**CELE_Y106G6H.14 (Osteoclast-stimulating factor 1) in Caenorhabditis elegans [Q9U2Z5]**

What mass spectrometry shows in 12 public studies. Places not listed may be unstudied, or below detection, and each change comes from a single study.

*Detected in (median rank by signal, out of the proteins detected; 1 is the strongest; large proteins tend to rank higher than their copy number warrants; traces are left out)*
whole organism [rank 1500 of 3800 (5 studies, 1200 to 2500)]
whole body [rank 2100 of 5100 (3 studies, 1800 to 2600)]
whole animal [rank 2200 of 5200 (2 studies, 2000 to 2500)]
young adult [rank 2400 of 5400 (1 study)]
dauer larva [rank 2000 of 3100 (1 study)]